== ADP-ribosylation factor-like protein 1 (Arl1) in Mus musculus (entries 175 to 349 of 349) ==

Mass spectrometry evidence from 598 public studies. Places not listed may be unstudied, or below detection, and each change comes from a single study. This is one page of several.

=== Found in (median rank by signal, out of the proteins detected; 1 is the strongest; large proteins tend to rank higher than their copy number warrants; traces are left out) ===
colon epithelium (Mus musculus with Citrobacter rodentium) — #2300 of 6300 (1 study)
cardiac endothelial cells — #1300 of 2100 (1 study)
osteoclasts — #1700 of 3400 (1 study)
sperm — #2000 of 4600 (2 studies, 900 to 3000)
muscle — #1700 of 3500 (1 study)
reprogrammed hepatocytes — #1800 of 3800 (1 study)
bone marrow pro/pre-B cells — #1900 of 4200 (1 study)
paw skin — #2400 of 6900 (2 studies, 2300 to 2500)
thalamus — #2700 of 8800 (1 study)
CGR8 cells — #2300 of 6000 (1 study)
blood myeloid cells — #2300 of 6000 (1 study)
back skin — #1800 of 3600 (1 study)
hippocampus — #2100 of 5000 (26 studies, middle half 1700 to 2500)
astrocytes — #2500 of 6800 (2 studies, 2300 to 2700)
cortical cultures (Mus musculus with Human alphaherpesvirus 1) — #1900 of 4100 (1 study)
RAW264.7 cells (Mus musculus with Streptococcus suis) — #1600 of 2800 (1 study)
left ventricle — #2100 of 5000 (2 studies, 1800 to 2500)
ML-1 cells — #2600 of 7100 (1 study)
spleen T cells — #1800 of 3300 (1 study)
cortical cultures — #2000 of 4200 (1 study)
activated CD4+ T cells — #2100 of 4800 (1 study)
mast cells — #2500 of 6600 (1 study)
skeletal muscle — #1900 of 3800 (7 studies, 1600 to 3200)
forebrain — #2700 of 7600 (1 study)
T cells — #2600 of 6800 (2 studies, 1100 to 4000)
embryo head — #2700 of 7400 (1 study)
primary hepatocytes — #2200 of 4900 (2 studies, 1400 to 3100)
cortical thymic epithelial cells — #1700 of 2900 (1 study)
primary myoblasts — #2200 of 5000 (2 studies, 2100 to 2400)
epididymal white adipose tissue — #2300 of 5500 (4 studies, 1600 to 3000)
heart — #2100 of 4600 (19 studies, middle half 1900 to 2500)
Th2 cells — #2700 of 7200 (2 studies, 960 to 4400)
gastrocnemius muscle — #2000 of 4100 (3 studies, 1800 to 2400)
cortico-hippocampal neurons — #2000 of 3800 (1 study)
rectus femoris muscle — #1700 of 2700 (1 study)
Hoxb8 progenitor cells — #2200 of 4800 (1 study)
AML cells — #2400 of 5600 (1 study)
cultured hippocampal neurons — #2200 of 4400 (1 study)
KPK cells — #2000 of 3700 (1 study)
B16 cells — #2500 of 5600 (1 study)
macrophages — #2400 of 5500 (2 studies, 1600 to 3300)
kidney glomerulus — #3100 of 8800 (1 study)
N9 microglia — #2700 of 6300 (1 study)
heart infarct border zone — #1800 of 2900 (1 study)
KP-1 cells — #2100 of 3600 (1 study)
podocytes — #3000 of 7400 (1 study)
gonadal white adipocytes — #3000 of 7600 (1 study)
embryo — #2600 of 5400 (2 studies, 2400 to 2800)
Pfa1 embryonic fibroblasts — #1900 of 2800 (1 study)
cortical astrocytes — #2900 of 6500 (1 study)
dentate gyrus granule cell layer — #2200 of 3700 (1 study)
gastruloids — #2500 of 5000 (1 study)
kidney tubules — #2800 of 6100 (2 studies, 2200 to 3300)
cortical neurons (Mus musculus with West Nile virus) — #2500 of 4800 (1 study)
spermatocytes — #3000 of 7000 (1 study)
bone marrow monocytes — #2300 of 4100 (1 study)
peripheral nerve — #2000 of 2900 (1 study)
cerebral cortex — #2900 of 6300 (11 studies, middle half 2100 to 3400)
cortical GFP-negative cells — #2300 of 3900 (2 studies, 1700 to 2900)
blood progenitor cells — #3300 of 8300 (1 study)
mIMCD-3 cells — #2600 of 5100 (2 studies, 2500 to 2800)
prefrontal cortex — #2900 of 6200 (3 studies, 2300 to 4300)
hippocampal CA pyramidal cell layer — #2300 of 3800 (1 study)
J774A.1 cells — #2900 of 5900 (1 study)
somites — #3200 of 7500 (1 study)
calvaria — #2500 of 4600 (1 study)
pluripotent stem cells — #3100 of 7000 (1 study)
posterior presomitic mesoderm — #3200 of 7400 (1 study)
MEF cells — #2700 of 5100 (1 study)
forebrain excitatory neurons — #2600 of 4700 (1 study)
E0771 cells — #2900 of 6000 (1 study)
spermatogonia — #2900 of 5900 (2 studies, 2300 to 3500)
B cells — #3100 of 6800 (2 studies, 2500 to 3800)
retinal progenitor cells — #2600 of 4700 (1 study)
dentate gyrus — #2700 of 4700 (1 study)
anterior presomitic mesoderm — #3400 of 7500 (1 study)
glomerulus — #2800 of 5100 (4 studies, 2400 to 3900)
LLC cells — #2900 of 5500 (1 study)
glomerular endothelial cells — #2500 of 4000 (1 study)
forearm bone — #3100 of 6400 (1 study)
NSC-34 cells — #3100 of 6300 (1 study)
neocortex — #2800 of 5100 (1 study)
pelvis — #3100 of 6100 (1 study)
spinal cord — #2300 of 3500 (3 studies, 1300 to 3000)
hippocampal graft (Homo sapiens with Mus musculus) — #3500 of 7600 (1 study)
kidney medullary cells — #2600 of 4200 (1 study)
mesangial cells — #2400 of 3500 (1 study)
striatum — #3300 of 6500 (5 studies, 1200 to 5700)
blood basophils — #2500 of 3700 (1 study)
lung tumor — #2900 of 5000 (2 studies, 2800 to 3000)
alveolar type 2 cells — #2500 of 3700 (1 study)
preosteoclasts — #3100 of 5600 (1 study)
immortalized bone marrow-derived macrophages — #3000 of 5100 (3 studies, 2500 to 3400)
femur — #3400 of 6200 (1 study)
peritoneal exudate cells — #3000 of 4700 (1 study)
pancreatic cancer organoids — #3200 of 5100 (1 study)
heart left ventricle — #3300 of 5100 (2 studies, 3000 to 3500)
peritoneal mast cells — #3300 of 4700 (1 study)
liver sinusoidal endothelial cells — #4000 of 6500 (1 study)
BMA3.1A7 cells — #3800 of 5500 (1 study)
lymph node T cells — #4400 of 7000 (1 study)

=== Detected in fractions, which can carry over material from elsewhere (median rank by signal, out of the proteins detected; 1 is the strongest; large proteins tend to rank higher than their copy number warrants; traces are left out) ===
small intestinal epithelial cells, membranes — #310 of 6400 (1 study)
brain microvessels, microvascular fragments — #520 of 9100 (1 study)
small intestinal epithelial cells, cytosol — #460 of 4900 (1 study)
mesothelial cells, membranes — #500 of 6000 (1 study)
cortical neuron soma, soma — #580 of 5800 (1 study)
mesothelial cells, cytosol — #510 of 4200 (1 study)
tail tendon, soluble fraction — #550 of 2600 (1 study)
induced regulatory T cells, cell surface — #610 of 2400 (1 study)
cerebral cortex, cytosol — #1200 of 8200 (1 study)
bone marrow, membranes — #1400 of 8500 (1 study)
hippocampus, cytosol — #1300 of 7800 (1 study)
embryonic stem cells, nucleus — #1100 of 4200 (1 study)
liver, cytoplasm — #1400 of 6600 (1 study)
stem cells, chromatin — #1200 of 4300 (1 study)
C2C12 cells, cytoplasm — #1500 of 6900 (1 study)
cortical neuron neurites, neurites — #1300 of 4500 (1 study)
bone marrow, cytoplasm — #2200 of 8000 (1 study)

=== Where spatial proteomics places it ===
cytoplasm (UniProt gives Golgi and membrane) — liver

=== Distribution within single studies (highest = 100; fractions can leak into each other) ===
cultured microglia 100, BV-2 cells 62, microglia 24
liver 100, kidney 91, brain 57
large intestine 100, stomach 91, lung 54, spleen 50, down to skeletal muscle 14
dorsal root ganglion 100, paw skin 64, dorsal spinal cord 59, sciatic nerve 23
fractions of neural stem cells: whole 100, nucleus 44, cytosol 43
fractions of 4T1 cells: large extracellular vesicles 100, 2800 g pellet 62, blebbisomes 60, small extracellular vesicles 45, down to motile vesicles 15

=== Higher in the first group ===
activated vs naive, in primary B cells from mouse lymph nodes: 1.7× (n=3)
mTOR inhibitor (5 days) vs normal E4.5, in single pre-implantation mouse embryos: 1.8× (n=4)
GATA-2 -77 enhancer mutant vs wild type, in FACS-sorted blood progenitor cells from mice: 1.6× (n=3)
CD3/CD28 activation for 24 h vs non-stimulated, empty vector, in primary CD4+ T cells from mice transduced with an empty vector: 1.5× (n=4)
CD3/CD28 activation for 48 h vs non-stimulated, empty vector, in primary CD4+ T cells from mice transduced with an empty vector: 1.9× (n=4)
C. rodentium-attached vs non-attached cells, CRM12 infection at 6 dpi, in EpCAM+ colonic epithelial cells sorted from distal colon of C57BL/6 mice: 1.4× (n=3)
Beng50 vs untreated, wild-type cells, in cultured mouse cells with wild-type ZNG1: 1.5× (n=4)
ZNG1 mutant vs wild type, both with Beng50, in cultured mouse cells with mutant ZNG1 vs cultured mouse cells with wild-type ZNG1: 2.2× (n=4)
day 4 neutrophils vs day 0 progenitors, control cells, in neutrophils differentiated from mouse Hoxb8 cells for 4 days vs mouse Hoxb8 cell-derived progenitors, before differentiation: 3.2× (n=3)
differentiated enterocyte-like state (Wnt inhibition with IWP-2) vs crypt-like state (Wnt stimulation with CHIR99021), in mini-gut organoids grown from mouse Lgr5+ intestinal stem cells in Matrigel: 1.6× (n=3)
differentiated (Wnt inhibition, IWP-2) vs crypt-like (Wnt stimulation, CHIR99021), in mini-gut organoids grown in Matrigel from mouse Lgr5+ intestinal stem cells: 1.6× (n=3)
Apc/Smad4 intestinal cancer cachexia vs wild-type littermates, females, in liver of C57BL/6N-background mice: 1.3× (n=2)
Apc/Smad4 intestinal cancer cachexia vs wild-type littermates, males, in liver of C57BL/6N-background mice: 1.5× (n=2)
day 21 vs day 7 of osteogenic differentiation, in matrix vesicles isolated from extracellular matrix of MC3T3-E1 mouse osteoblast cultures: 1.7× (n=3)
osmotic stress (sucrose 450 mosm/L, 24 h) vs control medium, both mock transfected, in mouse embryonic fibroblast (MEF) cells: 1.7× (n=5)
24 h activation with anti-CD3/CD28 vs resting, young mice, in naive CD4+ T cells purified from spleens of mice: 1.9× (n=3)
IFN-γ activation vs resting, in phagosomes isolated from RAW264.7 mouse macrophages: quantified only in IFN-γ (n=3)
Pkp2 conditional knockout vs control, in right ventricle of mice: 2.3× (n=5)
zygotene vs leptotene spermatocytes, in sorted male germ cells from mouse testis: 1.8× (n=3)
early diplotene vs late pachytene spermatocytes, in sorted male germ cells from mouse testis: 2× (n=3)
4 weeks vs 1 week of age, in spleen of C57BL/6J mice: 1.5× (n=10)

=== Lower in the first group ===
anti-CD40 + IL-4 (40 h) vs naive, in B cells purified from lymph nodes of adult C57BL/6 mice: 2.3× (n=3)
anti-IgM + IL-4 (40 h) vs naive, in B cells purified from lymph nodes of adult C57BL/6 mice: 2.1× (n=3)
midostaurin (100 nM, 24 h) vs untreated, in subcellular fractions of mouse Ba/F3 cells expressing FLT3-ITD in the juxtamembrane domain: 1.9× (n=3)
insulin glargine vs vehicle, in Atm knockout, in cerebellum of adult mice: 1.9× (n=3)
LPS (6 h) vs untreated, in immortalized mouse macrophages (wild type): 2.1× (n=3)
LPS (24 h) vs untreated, in immortalized mouse macrophages (wild type): 1.9× (n=3)
LPS (6 h) vs untreated, in MARCKS knockout cells, in immortalized mouse macrophages with CRISPR MARCKS knockout: 2.5× (n=3)
LPS (24 h) vs untreated, in MARCKS knockout cells, in immortalized mouse macrophages with CRISPR MARCKS knockout: 2.1× (n=3)
lean-mouse adipocyte EVs (ultracentrifugation) vs vehicle, in SILAC heavy-labelled mouse MIN6 insulinoma cells: 1.6× (n=4)
14-week-old vs 4-week-old females, in sciatic nerve of C57BL/6J mice: 1.6× (n=3)
corneal abrasion (18 h) vs basal, in Pax6+/+ mice, in tears of adult female mice: 1.6× (n=5)
corneal abrasion (18 h) vs basal, in Pax6+/- mutant mice, in tears of adult female mice: 1.5× (n=5)
exercise training vs sedentary, in triceps muscle of mice: 1.5× (n=5)

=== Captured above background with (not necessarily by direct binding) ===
light irradiation (100 mA) vs no light, in biotin-labeled proteins enriched from mouse cerebellum after in vivo photo-proximity labeling with GRID2 nanobody Nb381-DBF and labeling reagent 2: 2× (n=2)
ATG7(2) pull-down vs empty vector pull-down, in anti-FLAG pull-downs from Atg7 knockout mouse embryonic fibroblasts: 2.4× (n=3)
hydroxylamine-treated vs no-hydroxylamine control, untreated cells, in acyl-biotin exchange pull-downs from immortalized mouse bone marrow-derived macrophages: 2.6× (n=3)
hydroxylamine-treated vs no-hydroxylamine control, LPS-stimulated cells, in acyl-biotin exchange pull-downs from immortalized mouse bone marrow-derived macrophages: 5.7× (n=3)
LysoTag (L+) lysosome IP vs control (L-) IP, in lysosome immunoprecipitates from liver of adult mice: 50× (n=3)
PROX1 pull-down vs IgG control, with benzonase, in benzonase-treated chromatin immunoprecipitates from formaldehyde-crosslinked liver of C57BL/6N mice: 2.4× (n=4)

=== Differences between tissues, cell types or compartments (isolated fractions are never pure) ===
MoVes vs small EVs, in extracellular vesicles from mouse 4T1 breast cancer cells: 2.7× lower (n=3)
MoVes vs large EVs, in extracellular vesicles from mouse 4T1 breast cancer cells: 7.7× lower (n=3)
brain capillary fraction vs whole brain lysate, in Mus musculus: 1.7× lower (n=4)
dorsal spinal cord vs dorsal root ganglia, in Mus musculus: 1.7× lower (n=6)
kidney vs brain, in Mus musculus: 1.6× higher (n=2)
liver vs brain, in Mus musculus: 1.7× higher (n=2)
nucleus vs whole cell input, in mouse neural stem cells: 2× lower (n=4)
exosomes vs parental cell lysate, in Mus musculus T-cell blasts: 8.8× lower (n=3)
TIS vs parental cell lysate, in Mus musculus T-cell blasts: 7.1× lower (n=3)
exosomes vs parental cell lysate, in Mus musculus T-cell blasts: 2.2× higher (n=3)